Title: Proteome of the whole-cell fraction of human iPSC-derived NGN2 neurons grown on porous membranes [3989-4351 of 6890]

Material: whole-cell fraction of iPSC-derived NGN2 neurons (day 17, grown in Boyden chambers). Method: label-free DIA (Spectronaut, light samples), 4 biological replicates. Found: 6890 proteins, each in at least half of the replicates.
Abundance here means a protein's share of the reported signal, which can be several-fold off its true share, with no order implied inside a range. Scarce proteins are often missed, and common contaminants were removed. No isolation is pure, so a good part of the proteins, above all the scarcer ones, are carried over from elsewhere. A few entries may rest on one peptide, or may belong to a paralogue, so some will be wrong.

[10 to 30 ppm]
• ABLIM1 Actin-binding LIM protein 1 | known location: cytoplasm and cytoskeleton
• ACSS2 Acetyl-coenzyme A synthetase, cytoplasmic | known location: cytoplasm and cytosol
• ADAM9 Disintegrin and metalloproteinase domain-containing protein 9 | known location: cell membrane and secreted
• ADGRF4 Adhesion G protein-coupled receptor F4 | known location: membrane
• ADGRL1 Adhesion G protein-coupled receptor L1 | known location: cell membrane and cell projection
• AKAP8 A-kinase anchor protein 8 | known location: nucleus and nucleolus
• ALDH1A1 Aldehyde dehydrogenase 1A1 | known location: cytoplasm and cytosol
• ALG11 GDP-Man:Man(3)GlcNAc(2)-PP-Dol alpha-1,2-mannosyltransferase | known location: endoplasmic reticulum
• ALPL Alkaline phosphatase, tissue-nonspecific isozyme | known location: cell membrane and extracellular vesicle membrane
• AMACR Alpha-methylacyl-CoA racemase | known location: peroxisome and mitochondrion
• ANKS1A Ankyrin repeat and SAM domain-containing protein 1A | known location: cytoplasm and cell projection
• ANO6 Anoctamin-6 | known location: cell membrane
• ARHGAP17 Rho GTPase-activating protein 17 | known location: membrane and cytoplasm
• ARHGEF10L Rho guanine nucleotide exchange factor 10-like protein | known location: cytoplasm
• ARHGEF25 Rho guanine nucleotide exchange factor 25 | known location: cell membrane and cytoplasm
• ARL6IP6 ADP-ribosylation factor-like protein 6-interacting protein 6 | known location: nucleus
• ASCC1 Activating signal cointegrator 1 complex subunit 1 | known location: nucleus
• ATG9A Autophagy-related protein 9A | known location: preautophagosomal structure membrane and cytoplasmic vesicle
• ATP11A Phospholipid-transporting ATPase IH | known location: cell membrane and early endosome
• ATP6AP2 Renin receptor | known location: endoplasmic reticulum and lysosome
• BAG2 BAG family molecular chaperone regulator 2
• BCAP29 B-cell receptor-associated protein 29 | known location: endoplasmic reticulum
• BCL2L1 Bcl-2-like protein 1 | known location: mitochondrion and cytoplasmic vesicle
• BEND3 BEN domain-containing protein 3 | known location: nucleus and nucleolus
• BET1 BET1 homolog | known location: endoplasmic reticulum and Golgi
• BMERB1 bMERB domain-containing protein 1
• C11orf54 Ester hydrolase C11orf54 | known location: nucleus and cytoplasm
• C17orf75 Protein Njmu-R1 | known location: Golgi and cytoplasmic vesicle
• C2CD4C C2 calcium-dependent domain-containing protein 4C
• C6orf120 UPF0669 protein C6orf120 | known location: secreted
• C6orf136 Uncharacterized protein C6orf136
• CABLES2 CDK5 and ABL1 enzyme substrate 2
• CALB1 Calbindin
• CASTOR2 Cytosolic arginine sensor for mTORC1 subunit 2 | known location: cytoplasm and cytosol
• CBR3 Carbonyl reductase [NADPH] 3 | known location: cytoplasm
• CBR4 3-oxoacyl-[acyl-carrier-protein] reductase | known location: mitochondrion
• CCDC127 Coiled-coil domain-containing protein 127
• CCDC88B Coiled-coil domain-containing protein 88B | known location: membrane and cytoplasm
• CCS Copper chaperone for superoxide dismutase | known location: cytoplasm
• CD276 CD276 antigen | known location: membrane
• CDC27 Cell division cycle protein 27 homolog | known location: nucleus and cytoplasm
• CDC37 Hsp90 co-chaperone Cdc37 | known location: cytoplasm
• CDC40 Pre-mRNA-processing factor 17 | known location: nucleus
• CDH10 Cadherin-10 | known location: cell membrane
• CDK1 Cyclin-dependent kinase 1 | known location: nucleus and cytoplasm
• CDK12 Cyclin-dependent kinase 12 | known location: nucleus
• CDK7 Cyclin-dependent kinase 7 | known location: nucleus and cytoplasm
• CDKAL1 Threonylcarbamoyladenosine tRNA methylthiotransferase | known location: endoplasmic reticulum
• CDKN2AIP CDKN2A-interacting protein | known location: nucleus and nucleoplasm
• CDV3 Protein CDV3 homolog | known location: cytoplasm
• CHAF1A Chromatin assembly factor 1 subunit A | known location: nucleus
• CHD3 Chromodomain-helicase-DNA-binding protein 3 | known location: nucleus and pml body
• CHD8 Chromodomain-helicase-DNA-binding protein 8 | known location: nucleus
• CHGA Chromogranin-A | known location: secreted and cytoplasmic vesicle
• CHORDC1 Cysteine and histidine-rich domain-containing protein 1
• CIAO2B Cytosolic iron-sulfur assembly component 2B | known location: nucleus and cytoplasm
• CIAO3 Cytosolic iron-sulfur assembly component 3
• CLCC1 Chloride channel CLIC-like protein 1 | known location: endoplasmic reticulum
• CNN2 Calponin-2
• CNOT9 CCR4-NOT transcription complex subunit 9 | known location: nucleus and cytoplasm
• CNTNAP2 Contactin-associated protein-like 2 | known location: membrane and cell projection
• COG4 Conserved oligomeric Golgi complex subunit 4 | known location: cytoplasm and cytosol
• COG8 Conserved oligomeric Golgi complex subunit 8 | known location: Golgi
• COQ10A Coenzyme Q-binding protein COQ10 homolog A, mitochondrial | known location: mitochondrion
• COQ9 Ubiquinone biosynthesis protein COQ9, mitochondrial | known location: mitochondrion
• CPEB4 Cytoplasmic polyadenylation element-binding protein 4 | known location: cytoplasm and cell projection
• CPNE2 Copine-2 | known location: cytoplasm and nucleus
• CUL7 Cullin-7 | known location: cytoplasm and cytoskeleton
• CYB5R4 Cytochrome b5 reductase 4 | known location: endoplasmic reticulum
• DAG1 Dystroglycan 1 | known location: secreted and extracellular space
• DDI2 Protein DDI1 homolog 2 | known location: cytoplasm and cytosol
• DDX49 Probable ATP-dependent RNA helicase DDX49 | known location: nucleus and nucleolus
• DGCR8 Microprocessor complex subunit DGCR8 | known location: nucleus and nucleolus
• DHX40 Probable ATP-dependent RNA helicase DHX40
• DLG5 Disks large homolog 5 | known location: cell junction and cell membrane
• DNAAF10 Dynein axonemal assembly factor 10 | known location: dynein axonemal particle
• DNAJC19 Mitochondrial import inner membrane translocase subunit TIM14 | known location: mitochondrion
• DNAJC3 DnaJ homolog subfamily C member 3 | known location: endoplasmic reticulum
• DPP9 Dipeptidyl peptidase 9 | known location: cytoplasm and cytosol
• DTNBP1 Dysbindin | known location: cytoplasm and cytoplasmic vesicle membrane
• EDEM3 ER degradation-enhancing alpha-mannosidase-like protein 3 | known location: endoplasmic reticulum
• EHMT2 Histone-lysine N-methyltransferase EHMT2 | known location: nucleus and chromosome
• EIF4ENIF1 Eukaryotic translation initiation factor 4E transporter | known location: cytoplasm and p-body
• ELMO1 Engulfment and cell motility protein 1 | known location: cytoplasm and cell membrane
• EMG1 Ribosomal RNA small subunit methyltransferase NEP1 | known location: nucleus and nucleolus
• EP300 Histone acetyltransferase p300 | known location: cytoplasm and nucleus
• ERGIC2 Endoplasmic reticulum-Golgi intermediate compartment protein 2 | known location: endoplasmic reticulum and Golgi
• ETFDH Electron transfer flavoprotein-ubiquinone oxidoreductase, mitochondrial | known location: mitochondrion
• ETFRF1 Electron transfer flavoprotein regulatory factor 1 | known location: mitochondrion
• EVL Ena/VASP-like protein | known location: cytoplasm and cytoskeleton
• FAAH Fatty-acid amide hydrolase 1 | known location: endomembrane system and cytoplasm
• FAM177A1 Protein FAM177A1
• FAM241B Protein FAM241B | known location: membrane
• FAM8A1 Protein FAM8A1 | known location: membrane
• FBLL1 RNA 2'-O-methyltransferase FBLL1 | known location: nucleus and nucleolus
• FBXL16 F-box/LRR-repeat protein 16
• FERMT1 Fermitin family homolog 1 | known location: cytoplasm and cytoskeleton
• FERMT2 Fermitin family homolog 2 | known location: cytoplasm and cell cortex
• FERRY3 Ferry endosomal RAB5 effector complex subunit 3 | known location: cytoplasm and early endosome
• FHIP1B FHF complex subunit HOOK-interacting protein 1B
• FMC1 Protein FMC1 homolog | known location: mitochondrion
• GABARAP Gamma-aminobutyric acid receptor-associated protein | known location: cytoplasmic vesicle and autophagosome membrane
• GALT Galactose-1-phosphate uridylyltransferase
• GBA2 Non-lysosomal glucosylceramidase | known location: endoplasmic reticulum and Golgi
• GBF1 Golgi-specific brefeldin A-resistance guanine nucleotide exchange factor 1 | known location: Golgi and endoplasmic reticulum
• GCC1 GRIP and coiled-coil domain-containing protein 1 | known location: cytoplasm and Golgi
• GCC2 GRIP and coiled-coil domain-containing protein 2 | known location: cytoplasm and Golgi
• GDAP2 Ganglioside-induced differentiation-associated protein 2
• GDPGP1 GDP-D-glucose phosphorylase 1 | known location: cytoplasm
• GFOD2 Glucose-fructose oxidoreductase domain-containing protein 2 | known location: secreted and extracellular space
• GHDC GH3 domain-containing protein | known location: endoplasmic reticulum and nucleus
• GINS1 DNA replication complex GINS protein PSF1 | known location: nucleus and chromosome
• GIPC1 PDZ domain-containing protein GIPC1 | known location: cytoplasm and membrane
• GMFB Glia maturation factor beta
• GMIP GEM-interacting protein
• GNG8 Guanine nucleotide-binding protein G(I)/G(S)/G(O) subunit gamma-8 | known location: cell membrane
• GOLPH3 Golgi phosphoprotein 3 | known location: Golgi and mitochondrion
• GPR89A/GPR89B Golgi pH regulator A | known location: Golgi
• HDAC4 Histone deacetylase 4 | known location: nucleus and cytoplasm
• HEATR5B HEAT repeat-containing protein 5B | known location: cytoplasm and perinuclear region
• HEBP2 Heme-binding protein 2 | known location: cytoplasm and mitochondrion
• HGSNAT Heparan-alpha-glucosaminide N-acetyltransferase | known location: lysosome
• HIP1R Huntingtin-interacting protein 1-related protein | known location: cytoplasm and perinuclear region
• HPF1 Histone PARylation factor 1 | known location: chromosome and nucleus
• HSD17B11 Estradiol 17-beta-dehydrogenase 11 | known location: endoplasmic reticulum and lipid droplet
• HSPA14 Heat shock 70 kDa protein 14 | known location: cytoplasm and cytosol
• IKBIP Inhibitor of nuclear factor kappa-B kinase-interacting protein | known location: endoplasmic reticulum
• INTS7 Integrator complex subunit 7 | known location: nucleus and chromosome
• ITSN2 Intersectin-2 | known location: cytoplasm
• JAGN1 Protein jagunal homolog 1 | known location: endoplasmic reticulum
• KBTBD6 Kelch repeat and BTB domain-containing protein 6 | known location: cytoplasm and nucleus
• KCNQ2 Potassium voltage-gated channel subfamily KQT member 2 | known location: cell membrane
• KDSR 3-ketodihydrosphingosine reductase | known location: endoplasmic reticulum
• KIAA1191 Putative monooxygenase p33MONOX | known location: cytoplasm
• KIAA1549 UPF0606 protein KIAA1549 | known location: membrane and cell projection
• KLHL42 Kelch-like protein 42 | known location: cytoplasm and cytoskeleton
• KPNA5 Importin subunit alpha-6 | known location: cytoplasm
• LACTB2 Endoribonuclease LACTB2 | known location: mitochondrion
• LARP7 La-related protein 7 | known location: nucleus and nucleoplasm
• LENG8 Leukocyte receptor cluster member 8
• LGMN Legumain | known location: lysosome
• LIMA1 LIM domain and actin-binding protein 1 | known location: cytoplasm and cell junction
• LRP1B Low-density lipoprotein receptor-related protein 1B | known location: membrane
• LRRTM4 Leucine-rich repeat transmembrane neuronal protein 4 | known location: cell membrane and postsynaptic cell membrane
• LSG1 Large subunit GTPase 1 homolog | known location: cytoplasm and endoplasmic reticulum
• LSM2 U6 snRNA-associated Sm-like protein LSm2 | known location: nucleus
• LUZP1 Leucine zipper protein 1 | known location: cytoplasm and cytoskeleton
• LYRM1 LYR motif-containing protein 1 | known location: nucleus
• LZTR1 Leucine-zipper-like transcriptional regulator 1 | known location: endomembrane system and recycling endosome
• LZTS1 Leucine zipper putative tumor suppressor 1 | known location: cytoplasm and cell membrane
• MACROD2 ADP-ribose glycohydrolase MACROD2 | known location: nucleus
• MAGI2 Membrane-associated guanylate kinase, WW and PDZ domain-containing protein 2 | known location: cytoplasm and late endosome
• MAGT1 Dolichyl-diphosphooligosaccharide--protein glycosyltransferase subunit MAGT1 | known location: cell membrane and endoplasmic reticulum
• MAN1A2 Mannosyl-oligosaccharide 1,2-alpha-mannosidase IB | known location: Golgi
• MARS2 Methionine--tRNA ligase, mitochondrial | known location: mitochondrion
• MAST1 Microtubule-associated serine/threonine-protein kinase 1 | known location: cell membrane and cytoplasm
• MAU2 MAU2 chromatid cohesion factor homolog | known location: nucleus and nucleoplasm
• MCF2L Guanine nucleotide exchange factor DBS | known location: cytoplasm and cell membrane
• MDGA1 MAM domain-containing glycosylphosphatidylinositol anchor protein 1 | known location: cell membrane
• ME1 NADP-dependent malic enzyme | known location: cytoplasm
• MEAF6 Chromatin modification-related protein MEAF6 | known location: nucleus and nucleolus
• MED19 Mediator of RNA polymerase II transcription subunit 19 | known location: nucleus
• MEP1A Meprin A subunit alpha | known location: membrane
• METTL26 Methyltransferase-like 26
• MGME1 Mitochondrial genome maintenance exonuclease 1 | known location: mitochondrion
• MGRN1 E3 ubiquitin-protein ligase MGRN1 | known location: early endosome and cytoplasm
• MICAL3 [F-actin]-monooxygenase MICAL3 | known location: cytoplasm and cell cortex
• MID1 E3 ubiquitin-protein ligase Midline-1 | known location: cytoplasm and cytoskeleton
• MLLT1 Protein ENL | known location: nucleus
• MMAA Methylmalonic aciduria type A protein, mitochondrial | known location: mitochondrion and cytoplasm
• MORF4L1 Mortality factor 4-like protein 1 | known location: nucleus
• MPHOSPH8 M-phase phosphoprotein 8 | known location: nucleus and chromosome
• MRPL12 Large ribosomal subunit protein bL12m | known location: mitochondrion
• MRPL27 Large ribosomal subunit protein bL27m | known location: mitochondrion
• MRPL53 Large ribosomal subunit protein mL53 | known location: mitochondrion
• MRPS18B Small ribosomal subunit protein mS40 | known location: mitochondrion
• MRRF Ribosome-recycling factor, mitochondrial | known location: mitochondrion
• MSRB2 Methionine-R-sulfoxide reductase B2, mitochondrial | known location: mitochondrion
• MTARC2 Mitochondrial amidoxime reducing component 2 | known location: mitochondrion and peroxisome
• MTFR1L Mitochondrial fission regulator 1-like | known location: mitochondrion
• MTMR9 Myotubularin-related protein 9 | known location: cytoplasm and cell projection
• NAB2 NGFI-A-binding protein 2 | known location: nucleus
• NCALD Neurocalcin-delta
• NCAPG Condensin complex subunit 3 | known location: nucleus and cytoplasm
• NCK1 SH2/SH3 adapter protein NCK1 | known location: cytoplasm and endoplasmic reticulum
• NFX1 Transcriptional repressor NF-X1 | known location: nucleus
• NLGN3 Neuroligin-3 | known location: cell membrane and synapse
• NME7 Nucleoside diphosphate kinase homolog 7 | known location: cytoplasm and cytoskeleton
• NOA1 Nitric oxide-associated protein 1 | known location: mitochondrion
• NOP10 H/ACA ribonucleoprotein complex subunit 3 | known location: nucleus and nucleolus
• NPTX2 Neuronal pentraxin-2 | known location: secreted
• NPTXR Neuronal pentraxin receptor | known location: membrane
• NSMCE1 Non-structural maintenance of chromosomes element 1 homolog | known location: nucleus and chromosome
• NSMCE4A Non-structural maintenance of chromosomes element 4 homolog A | known location: nucleus and chromosome
• NSUN6 tRNA (cytosine(72)-C(5))-methyltransferase NSUN6 | known location: cytoplasm
• NTHL1 Endonuclease III-like protein 1 | known location: nucleus and mitochondrion
• NUDT12 NAD-capped RNA hydrolase NUDT12 | known location: cytoplasm and peroxisome
• NUDT19 Acyl-coenzyme A diphosphatase NUDT19 | known location: peroxisome
• NUMBL Numb-like protein | known location: cytoplasm
• NUP50 Nuclear pore complex protein Nup50 | known location: nucleus and nuclear pore complex
• NUP62 Nuclear pore glycoprotein p62 | known location: nucleus and nuclear pore complex
• OARD1 ADP-ribose glycohydrolase OARD1 | known location: nucleus and nucleoplasm
• OGDHL 2-oxoglutarate dehydrogenase-like, mitochondrial | known location: mitochondrion
• OGFR Opioid growth factor receptor | known location: cytoplasm and nucleus
• ORC2 Origin recognition complex subunit 2 | known location: nucleus
• ORMDL3 ORM1-like protein 3 | known location: endoplasmic reticulum
• OXR1 Oxidation resistance protein 1 | known location: mitochondrion
• PARP4 Protein mono-ADP-ribosyltransferase PARP4 | known location: cytoplasm and nucleus
• PARS2 Probable proline--tRNA ligase, mitochondrial | known location: mitochondrion
• PARVB Beta-parvin | known location: cell junction and focal adhesion
• PCNT Pericentrin | known location: cytoplasm and cytoskeleton
• PDE1C Dual specificity calcium/calmodulin-dependent 3',5'-cyclic nucleotide phosphodiesterase 1C | known location: lysosome
• PDE4D 3',5'-cyclic-AMP phosphodiesterase 4D | known location: apical cell membrane and cytoplasm
• PDK2 [Pyruvate dehydrogenase (acetyl-transferring)] kinase isozyme 2, mitochondrial | known location: mitochondrion
• PDLIM5 PDZ and LIM domain protein 5 | known location: postsynaptic density and presynapse
• PDS5B Sister chromatid cohesion protein PDS5 homolog B | known location: nucleus
• PGAP4 GPI-N-acetylgalactosamine transferase PGAP4 | known location: Golgi
• PHF5A PHD finger-like domain-containing protein 5A | known location: nucleus
• PICK1 PRKCA-binding protein | known location: cytoplasm and perinuclear region
• PIP5K1C Phosphatidylinositol 4-phosphate 5-kinase type-1 gamma | known location: cell membrane and endomembrane system
• PLCL2 Inactive phospholipase C-like protein 2 | known location: cytoplasm
• PLXNA4 Plexin-A4 | known location: cell membrane
• PMM1 Phosphomannomutase 1 | known location: cytoplasm
• PODXL Podocalyxin | known location: apical cell membrane and cell projection
• POTEI POTE ankyrin domain family member I
• PPIE Peptidyl-prolyl cis-trans isomerase E | known location: nucleus
• PPP1R11 E3 ubiquitin-protein ligase PPP1R11
• PPP4R2 Serine/threonine-protein phosphatase 4 regulatory subunit 2 | known location: cytoplasm and cytoskeleton
• PREX1 Phosphatidylinositol 3,4,5-trisphosphate-dependent Rac exchanger 1 protein | known location: cytoplasm and cytosol
• PRKCB Protein kinase C beta type | known location: cytoplasm and nucleus
• PRKD3 Serine/threonine-protein kinase D3 | known location: cytoplasm and membrane
• PRNP Major prion protein | known location: cell membrane and Golgi
• PRPF39 Pre-mRNA-processing factor 39 | known location: nucleus
• PRR3 Proline-rich protein 3
• PRRC1 Protein PRRC1 | known location: Golgi and cytoplasm
• PRRT1 Proline-rich transmembrane protein 1 | known location: cell membrane and synapse
• PSME3IP1 PSME3-interacting protein | known location: nucleus
• PTGR3 Prostaglandin reductase 3 | known location: peroxisome
• PTPN2 Tyrosine-protein phosphatase non-receptor type 2 | known location: endoplasmic reticulum and nucleus
• PTPRA Receptor-type tyrosine-protein phosphatase alpha | known location: cell membrane and cell junction
• PTPRG Receptor-type tyrosine-protein phosphatase gamma | known location: membrane
• PXN Paxillin | known location: cytoplasm and cytoskeleton
• PYCR3 Pyrroline-5-carboxylate reductase 3 | known location: cytoplasm
• RAB23 Ras-related protein Rab-23 | known location: cell membrane and cytoplasm
• RAP1GAP Rap1 GTPase-activating protein 1 | known location: Golgi
• RASGRF1 Ras-specific guanine nucleotide-releasing factor 1
• RBM12 RNA-binding protein 12 | known location: nucleus
• RBM15B Putative RNA-binding protein 15B | known location: nucleus and nucleoplasm
• RBM27 RNA-binding protein 27 | known location: cytoplasm and nucleus
• RBSN Rabenosyn-5 | known location: cell membrane and early endosome membrane
• RC3H2 Roquin-2 | known location: cytoplasm and p-body
• RCC1L RCC1-like G exchanging factor-like protein | known location: mitochondrion
• RCOR3 REST corepressor 3 | known location: nucleus
• REPS1 RalBP1-associated Eps domain-containing protein 1 | known location: membrane and clathrin-coated pit
• RETSAT All-trans-retinol 13,14-reductase | known location: endoplasmic reticulum
• RGPD4 RanBP2-like and GRIP domain-containing protein 4
• RHOC Rho-related GTP-binding protein RhoC | known location: cell membrane and cleavage furrow
• RNASEH2C Ribonuclease H2 subunit C | known location: nucleus
• RNF7 RING-box protein 2 | known location: cytoplasm and nucleus
• RPL29 Large ribosomal subunit protein eL29 | known location: cytoplasm
• RPL34 Large ribosomal subunit protein eL34 | known location: cytoplasm and cytosol
• RPS29 Small ribosomal subunit protein uS14 | known location: cytoplasm and cytosol
• RPUSD3 Mitochondrial mRNA pseudouridine synthase RPUSD3 | known location: mitochondrion
• RRP15 RRP15-like protein
• SAAL1 Protein SAAL1 | known location: nucleus
• SALL4 Sal-like protein 4 | known location: cytoplasm and nucleus
• SAMD1 Sterile alpha motif domain-containing protein 1 | known location: nucleus and chromosome
• SAMHD1 Deoxynucleoside triphosphate triphosphohydrolase SAMHD1 | known location: nucleus and chromosome
• SAT2 Thialysine N-epsilon-acetyltransferase | known location: cytoplasm
• SCAP Sterol regulatory element-binding protein cleavage-activating protein | known location: endoplasmic reticulum and Golgi
• SCARB1 Scavenger receptor class B member 1 | known location: cell membrane and membrane
• SCD Stearoyl-CoA desaturase | known location: endoplasmic reticulum
• SCN3B Sodium channel regulatory subunit beta-3 | known location: cell membrane
• SCRN2 Secernin-2
• SDSL Serine dehydratase-like
• SEMA4C Semaphorin-4C | known location: postsynaptic density membrane and cytoplasmic vesicle
• SENP6 Sentrin-specific protease 6 | known location: nucleus
• SENP7 Sentrin-specific protease 7 | known location: cytoplasm
• SEPTIN5 Septin-5 | known location: cytoplasm and cytoskeleton
• SERAC1 Protein SERAC1 | known location: mitochondrion and endoplasmic reticulum
• SERPINI1 Neuroserpin | known location: secreted and cytoplasmic vesicle
• SFSWAP Splicing factor, suppressor of white-apricot homolog | known location: nucleus
• SGTA Small glutamine-rich tetratricopeptide repeat-containing protein alpha | known location: cytoplasm and nucleus
• SIN3B Paired amphipathic helix protein Sin3b | known location: nucleus
• SLAIN2 SLAIN motif-containing protein 2 | known location: cytoplasm and cytoskeleton
• SLC41A3 Solute carrier family 41 member 3 | known location: mitochondrion
• SLCO3A1 Solute carrier organic anion transporter family member 3A1 | known location: basolateral cell membrane and apical cell membrane
• SLMAP Sarcolemmal membrane-associated protein | known location: cell membrane and sarcolemma
• SMARCA2 SWI/SNF-related matrix-associated actin-dependent regulator of chromatin subfamily A member 2 | known location: nucleus
• SMC5 Structural maintenance of chromosomes protein 5 | known location: nucleus and chromosome
• SMG1 Serine/threonine-protein kinase SMG1 | known location: nucleus and cytoplasm
• SMG6 Telomerase-binding protein EST1A | known location: nucleus and nucleolus
• SMPD3 Sphingomyelin phosphodiesterase 3 | known location: Golgi and cell membrane
• SNTB2 Beta-2-syntrophin | known location: membrane and cytoplasmic vesicle
• SNX5 Sorting nexin-5 | known location: endosome and early endosome
• SOS1 Son of sevenless homolog 1
• SPAG7 Sperm-associated antigen 7 | known location: nucleus
• SPATA20 Spermatogenesis-associated protein 20 | known location: secreted
• SPPL2B Signal peptide peptidase-like 2B | known location: cell membrane and Golgi
• SRSF8 Serine/arginine-rich splicing factor 8 | known location: nucleus
• ST7 Suppressor of tumorigenicity 7 protein | known location: membrane
• STK32C Serine/threonine-protein kinase 32C
• STON2 Stonin-2 | known location: cytoplasm and membrane
• SUCO SUN domain-containing ossification factor | known location: rough endoplasmic reticulum membrane
• SUDS3 Sin3 histone deacetylase corepressor complex component SDS3 | known location: nucleus
• SYT11 Synaptotagmin-11 | known location: cytoplasmic vesicle membrane and perikaryon
• TACO1 Translational activator of cytochrome c oxidase 1 | known location: mitochondrion
• TADA3 Transcriptional adapter 3 | known location: nucleus
• TANGO6 Transport and Golgi organization protein 6 homolog | known location: membrane
• TAX1BP3 Tax1-binding protein 3 | known location: cytoplasm and nucleus
• TCF25 Ribosome quality control complex subunit TCF25 | known location: nucleus and cytoplasm
• TECPR2 Tectonin beta-propeller repeat-containing protein 2
• TENM4 Teneurin-4 | known location: cell membrane and cell projection
• THNSL1 Threonine synthase-like 1
• TMED4 Transmembrane emp24 domain-containing protein 4 | known location: endoplasmic reticulum
• TMEM120B Transmembrane protein 120B | known location: nucleus
• TMEM132E Transmembrane protein 132E | known location: membrane
• TMEM94 Transmembrane protein 94 | known location: endoplasmic reticulum
• TP53RK EKC/KEOPS complex subunit TP53RK | known location: cytoplasm and nucleus
• TPPP3 Tubulin polymerization-promoting protein family member 3 | known location: cytoplasm and cytoskeleton
• TRAM1 Translocating chain-associated membrane protein 1 | known location: endoplasmic reticulum
• TRAPPC12 Trafficking protein particle complex subunit 12 | known location: endoplasmic reticulum and nucleus
• TRAPPC14 Trafficking protein particle complex subunit 14 | known location: cytoplasm and cytoskeleton
• TRAPPC6B Trafficking protein particle complex subunit 6B | known location: Golgi and endoplasmic reticulum
• TRIM36 E3 ubiquitin-protein ligase TRIM36 | known location: cytoplasm and cytoplasmic vesicle
• TRMT1L tRNA (guanine(27)-N(2))-dimethyltransferase | known location: nucleus and nucleolus
• TRPT1 tRNA 2'-phosphotransferase 1
• TRUB1 Pseudouridylate synthase TRUB1 | known location: nucleus and cytoplasm
• TSPYL2 Testis-specific Y-encoded-like protein 2 | known location: nucleus and cytoplasm
• TSPYL5 Testis-specific Y-encoded-like protein 5
• TTC7B Tetratricopeptide repeat protein 7B | known location: cytoplasm and cytosol
• TTC9B Tetratricopeptide repeat protein 9B
• TTC9C Tetratricopeptide repeat protein 9C
• TUBGCP3 Gamma-tubulin complex component 3 | known location: cytoplasm and cytoskeleton
• TXLNG Gamma-taxilin | known location: nucleus and cytoplasm
• UBASH3B Ubiquitin-associated and SH3 domain-containing protein B | known location: cytoplasm and nucleus
• UBE2J1 Ubiquitin-conjugating enzyme E2 J1 | known location: endoplasmic reticulum
• UBE2V2 Ubiquitin-conjugating enzyme E2 variant 2
• UNG Uracil-DNA glycosylase | known location: mitochondrion and nucleus
• USF2 Upstream stimulatory factor 2 | known location: nucleus
• USP3 Ubiquitin carboxyl-terminal hydrolase 3 | known location: nucleus and cytoplasm
• VARS2 Valine--tRNA ligase, mitochondrial | known location: mitochondrion
• VIRMA Protein virilizer homolog | known location: nucleus and nucleoplasm
• VMA12 Vacuolar ATPase assembly protein VMA12 | known location: cytoplasmic vesicle and copi-coated vesicle membrane
• VPS50 Syndetin | known location: recycling endosome and membrane
• VTA1 Vacuolar protein sorting-associated protein VTA1 homolog | known location: cytoplasm and endosome membrane
• WASH3P/WASH2P Putative WAS protein family homolog 3 | known location: early endosome and early endosome membrane
• WFS1 Wolframin | known location: endoplasmic reticulum and cytoplasmic vesicle
• WNK3 Serine/threonine-protein kinase WNK3 | known location: cytoplasm
• XPC DNA repair protein complementing XP-C cells | known location: nucleus and chromosome
• XPNPEP3 Xaa-Pro aminopeptidase 3 | known location: mitochondrion and cytoplasm
• XPR1 Solute carrier family 53 member 1 | known location: cell membrane
• YY1 Transcriptional repressor protein YY1 | known location: nucleus
• ZC3H7A Zinc finger CCCH domain-containing protein 7A | known location: nucleus
• ZC3HAV1 Zinc finger CCCH-type antiviral protein 1 | known location: cytoplasm and nucleus
• ZCCHC17 Zinc finger CCHC domain-containing protein 17 | known location: nucleus and nucleolus
• ZCCHC8 Zinc finger CCHC domain-containing protein 8 | known location: nucleus and nucleoplasm
• ZDHHC17 Palmitoyltransferase ZDHHC17 | known location: Golgi and cytoplasmic vesicle membrane
• ZNF318 Zinc finger protein 318 | known location: nucleus
• ZNF423 Zinc finger protein 423 | known location: nucleus
• ZNF512B Zinc finger protein 512B | known location: nucleus
• ZNF593 Zinc finger protein 593 | known location: nucleus and nucleolus
• ZNF609 Zinc finger protein 609 | known location: nucleus